**Exoc6b, Exocyst complex component 6B in Mus musculus [A6H5Z3]**

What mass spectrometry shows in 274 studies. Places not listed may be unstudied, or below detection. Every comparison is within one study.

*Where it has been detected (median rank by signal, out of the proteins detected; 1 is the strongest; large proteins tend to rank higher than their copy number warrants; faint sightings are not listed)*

3T3-L1 adipocytes	#290 of 2200 (1 study)
glomeruli	#1600 of 9700 (1 study)
embryo head	#1600 of 7400 (1 study)
thalamus	#1800 of 8800 (1 study)
hippocampal neurons	#1700 of 8000 (1 study)
lung fibroblasts	#1700 of 7100 (1 study)
prefrontal cortex	#1600 of 5600 (4 studies, 1300 to 2000)
cortical neurons (Mus musculus with West Nile virus)	#1500 of 4800 (1 study)
gonadal white adipocytes	#2000 of 7600 (1 study)
MH22a cells	#1900 of 6300 (1 study)
cortex	#1800 of 5400 (2 studies, 1200 to 2400)
forebrain	#2100 of 7600 (1 study)
cerebral cortex	#2000 of 6300 (11 studies, middle half 1800 to 3000)
fibroblasts	#2200 of 7900 (1 study)
liver sinusoidal endothelial cells	#2200 of 6500 (1 study)
podocytes	#2100 of 5500 (2 studies, 1700 to 2400)
liver endothelial cells	#1800 of 4100 (1 study)
brain	#2200 of 5800 (32 studies, middle half 1800 to 2700)
pancreatic islets	#2500 of 7200 (4 studies, 1900 to 3100)
embryonic cerebral cortex	#2300 of 6200 (2 studies, 1900 to 2800)
hippocampus	#2100 of 4800 (32 studies, middle half 1700 to 2500)
hippocampal graft (Homo sapiens with Mus musculus)	#2700 of 7600 (1 study)
thoracic aorta	#2700 of 7900 (1 study)
skin fibroblasts	#2300 of 5400 (1 study)
cortical neurons	#2400 of 5800 (6 studies, 1100 to 2900)
iKras PDAC cells	#2300 of 5100 (1 study)
brain endothelial cells	#2100 of 4300 (5 studies, 1200 to 2800)
cardiac endothelial cells	#1500 of 2100 (1 study)
bone marrow-derived macrophages	#2600 of 6300 (5 studies, 1800 to 3400)
hypothalamus	#2500 of 6200 (6 studies, 1500 to 3100)
dentate gyrus	#2200 of 4700 (1 study)
striatum	#2500 of 5700 (7 studies, 1200 to 3400)
femur	#2700 of 6200 (1 study)
colon epithelial cells	#2900 of 7300 (2 studies, 2200 to 3600)
glomerular endothelial cells	#2200 of 4000 (1 study)
calvarial osteoblasts	#2400 of 4800 (1 study)
nucleus accumbens	#2500 of 5400 (1 study)
kidney glomerulus	#3200 of 8800 (1 study)
neocortex	#2500 of 5100 (1 study)
nucleus pulposus	#2300 of 4300 (1 study)
corpus callosum	#2500 of 5100 (2 studies, 2200 to 2800)
pelvis	#2800 of 6100 (1 study)
primary neurons	#3400 of 9200 (1 study)
forearm bone	#2800 of 6400 (1 study)
peritoneal macrophages	#2900 of 6800 (1 study)
alveolar macrophages	#2300 of 4000 (1 study)
lung	#2800 of 6300 (13 studies, middle half 2600 to 3300)
mesangial cells	#2100 of 3500 (1 study)
ML-1 cells	#3000 of 7000 (1 study)
subcutaneous adipose tissue	#3400 of 8700 (1 study)
intestinal crypts	#2300 of 4100 (1 study)
C2C12 cells	#3100 of 7200 (1 study)
frontal cortex	#2700 of 5400 (2 studies, 2600 to 2700)
visceral adipose tissue	#3400 of 8700 (1 study)
Neuro-2a cells	#3100 of 7200 (2 studies, 2300 to 4000)
CLU177 cells	#2400 of 4100 (1 study)
cortico-hippocampal neurons	#2400 of 4000 (1 study)
midbrain	#2800 of 5100 (1 study)
spinal cord macrophages	#3500 of 8400 (1 study)
sciatic nerve	#3200 of 6700 (4 studies, 2000 to 3800)
kidney tubules	#3200 of 6600 (1 study)
NIH-3T3 cells	#3000 of 5800 (4 studies, 2000 to 4700)
Hepa 1-6 cells	#3500 of 7800 (1 study)
primary myoblasts	#3000 of 6000 (1 study)
hippocampal CA pyramidal cell layer	#2400 of 3800 (1 study)
retina	#3200 of 6500 (2 studies, 2700 to 3700)
embryonic fibroblasts	#3300 of 6900 (9 studies, middle half 2900 to 3600)
naive CD4+ T cells	#2700 of 4500 (1 study)
pericytes	#2800 of 5000 (1 study)
pancreas	#3500 of 7400 (2 studies, 2400 to 4500)
tenocytes	#3200 of 6200 (1 study)
olfactory bulb	#2400 of 3600 (3 studies, 1600 to 3000)
lung adenocarcinoma cells	#3100 of 5500 (1 study)
cultured hippocampal neurons	#2800 of 4400 (1 study)
colon epithelium (Mus musculus with Citrobacter rodentium)	#3300 of 6300 (1 study)
astrocytes	#3500 of 6800 (2 studies, 2600 to 4300)
embryonic stem cells	#3400 of 6600 (6 studies, 2700 to 5000)
bEnd.3 cells	#3100 of 5600 (1 study)
testis	#3600 of 7200 (5 studies, 2800 to 6400)
epididymal white adipose tissue	#3500 of 6700 (2 studies, 3000 to 4000)
colon	#3900 of 8200 (4 studies, 2100 to 5100)
paw skin	#3600 of 6900 (2 studies)
cultured microglia	#3700 of 7000 (1 study)
MIN6 cells	#4000 of 8300 (1 study)
glomerulus	#3800 of 7400 (2 studies, 3700 to 3900)
diaphragm	#3400 of 6100 (1 study)
pluripotent stem cells	#3700 of 7000 (1 study)
microglia	#3600 of 6700 (6 studies, 2100 to 6300)
cerebellum	#3600 of 6600 (5 studies, 3200 to 4000)
heart left ventricle	#3200 of 5100 (1 study)
spinal cord stem cell cultures	#3200 of 4900 (1 study)
LM3 cells	#3400 of 5800 (1 study)
hepatoma cells	#4200 of 8600 (1 study)
dorsal root ganglion	#4100 of 7900 (3 studies, 2700 to 4500)
B16 cells	#3500 of 5600 (1 study)
macrophages	#3500 of 5500 (2 studies, 3400 to 3600)
spermatocytes	#3900 of 7000 (1 study)
liver	#3800 of 6500 (13 studies, middle half 3200 to 3900)
round spermatids	#4000 of 7000 (1 study)
LLC cells	#3600 of 5500 (1 study)
brown adipose tissue	#3800 of 6000 (4 studies, 1500 to 3900)
stomach	#4400 of 7700 (3 studies, 4100 to 4900)
γδT17 cells	#3900 of 6100 (1 study)
cortical astrocytes	#4100 of 6500 (1 study)
IMG microglial cells	#4500 of 7700 (2 studies, 3800 to 5200)
kidney	#4600 of 7700 (6 studies, 3100 to 5100)
CGR8 cells	#4000 of 6000 (1 study)
small intestine	#4400 of 6900 (1 study)
B16-F10 cells	#4600 of 7400 (1 study)
E0771 cells	#4100 of 6000 (1 study)
posterior presomitic mesoderm	#4800 of 7800 (1 study)
mast cells	#4400 of 6600 (1 study)
large intestine	#4700 of 7300 (1 study)
spleen	#4700 of 7500 (3 studies, 4600 to 5200)
spermatogonia	#4700 of 7300 (1 study)
thymus	#5100 of 8000 (1 study)
CD8+ T cells	#5100 of 7700 (3 studies, 5000 to 5100)
anterior presomitic mesoderm	#5000 of 7500 (1 study)
BV-2 cells	#5300 of 8100 (1 study)
intestinal epithelial cells	#5100 of 7300 (1 study)
somites	#5200 of 7500 (1 study)
ovary	#5500 of 7900 (1 study)

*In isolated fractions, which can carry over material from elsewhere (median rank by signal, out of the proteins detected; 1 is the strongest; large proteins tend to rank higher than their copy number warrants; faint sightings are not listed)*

brain, myelin	#430 of 1600 (1 study)
brain, membranes	#750 of 4300 (2 studies, 740 to 770)
hippocampus, synaptosomes	#1400 of 8100 (1 study)
cerebral cortex, synaptosomes	#1500 of 8100 (1 study)
cerebral cortex, synaptoneurosomes	#1800 of 8600 (1 study)
brain and spinal cord, myelin	#1300 of 4400 (1 study)
cerebral cortex, cytosol	#2400 of 8200 (1 study)
brain microvessels, microvascular fragments	#2600 of 9100 (1 study)

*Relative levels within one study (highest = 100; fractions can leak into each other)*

brain 100, liver 35, kidney 29
cultured microglia 100, microglia 45, BV-2 cells 33
brain 100, kidney 56, liver 37
fractions of 4T1 cells: large extracellular vesicles 100, 2800 g pellet 76, blebbisomes 75, small extracellular vesicles 37

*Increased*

CD19+ B cells sorted from lymph nodes of adult C57BL/6 mice; LPS and IL-4 (24 h) vs naive: 2.3-fold (n=3)
B cells purified from lymph nodes of adult C57BL/6 mice; anti-CD40 (40 h) vs naive: 1.9-fold (n=3)
B cells purified from lymph nodes of adult C57BL/6 mice; anti-CD40 + IL-4 (40 h) vs naive: 1.9-fold (n=3)
B cells purified from lymph nodes of adult C57BL/6 mice; anti-IgM + anti-CD40 + IL-4 (40 h) vs naive: 1.8-fold (n=3)
B cells purified from lymph nodes of adult C57BL/6 mice; anti-IgM + IL-4 (40 h) vs naive: 2.3-fold (n=3)
primary CD4+ T cells from mice transduced with a Foxk1 vector vs primary CD4+ T cells from mice transduced with an empty vector; FOXK1 overexpression vs empty vector, both activated with CD3/CD28 for 48 h: 1.9-fold (n=4)
mouse CD8 T cells activated and expanded in culture for 8 days; SGC-0946 vs DMSO: 1.9-fold (n=4)
EpCAM+ colonic epithelial cells sorted from distal colon of C57BL/6 mice; wild-type C. rodentium-attached cells (6 dpi) vs uninfected: 1.4-fold (n=3)
mouse embryonic fibroblasts and early iPSC colonies during reprogramming with Yamanaka factors; day 3 vs day 0 of reprogramming, CYLD-deficient: 1.6-fold (n=3)
mouse embryonic stem cell-derived gastruloids; 96 h vs 0 h: 1.5-fold (n=3)
cytoplasmic fraction of livers from 3-month-old C57BL/6 mice; hepatocyte-specific Atg7 knockout vs control: 2.6-fold
neocortex lysate of CD-1 mice; E15.5 vs E14: 1.7-fold (n=3)
mouse NIH/3T3 fibroblasts; cycloheximide vs control: 1.9-fold (n=4)
right ventricle of mice; Pkp2 conditional knockout vs control: 1.4-fold (n=5)
visceral white adipose tissue of adult male C57BL/6 mice; high-fat diet vs control diet: quantified only in HFD (n=6)

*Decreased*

splenic CD23+ B cells from mice, purified and stimulated in vitro; TLR9 ligand added vs none, in Rock1 knockout B cells stimulated with anti-IgM and anti-CD40: 1.4-fold (n=4)
mouse embryonic stem cells (E14TG2a) differentiated towards epiblast-like cells; 48 h of epiblast-like cell induction vs untreated: 3.7-fold (n=4)
mouse embryonic stem cells (E14TG2a) differentiated towards epiblast-like cells; 72 h of epiblast-like cell induction vs untreated: 2.5-fold (n=4)
mouse E14Tg2a embryonic stem cells; serum/LIF steady state vs 2iL ground state: 1.7-fold (n=3)
mouse E14Tg2a embryonic stem cells; 2iL to serum/LIF for 7 days vs 2iL: 1.7-fold (n=3)
epiblast-like cells differentiated for 48 h from mouse J1 embryonic stem cells vs naive mouse J1 embryonic stem cells cultured in 2i/LIF; epiblast-like cells (48 h differentiation) vs naive embryonic stem cells, both wild type: 6.9-fold (n=3)
mouse Hepa1-6 hepatoma cells; 6-AN/Cys@ZIF-8 (24 h) vs untreated: 1.5-fold (n=4)
immortalized mouse macrophages with CRISPR MARCKS knockout; LPS (24 h) vs untreated, in MARCKS knockout cells: 2.3-fold (n=3)

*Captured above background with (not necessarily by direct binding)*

anti-GFP pull-downs from testis of mice vs anti-GFP pull-downs from testis of pAcr-EGFP transgenic mice; PRSS37-EGFP pull-down vs EGFP alone: quantified only in PRSS37-EGFP (n=3)

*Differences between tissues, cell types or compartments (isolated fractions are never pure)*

Mus musculus; kidney vs brain: 3.5-fold lower (n=2)
Mus musculus; kidney vs brain: 1.8-fold lower (n=2)
Mus musculus; liver vs brain: 2.9-fold lower (n=2)
Mus musculus; liver vs brain: 2.7-fold lower (n=2)
Mus musculus nuclear extract; lung vs liver, ZT7: 1.7-fold higher (n=3)

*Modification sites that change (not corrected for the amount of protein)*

S261 phosphorylation (A6H5Z3): hippocampus of adult male C57BL/6N mice; pilocarpine-induced status epilepticus vs mock treatment, both 4 h after, diazepam given to both: 1.4-fold higher (n=4)
S454 phosphorylation (A6H5Z3): hippocampus of adult male C57BL/6N mice; pilocarpine-induced status epilepticus vs mock treatment, both 24 h after, diazepam given to both: 1.8-fold higher (n=4)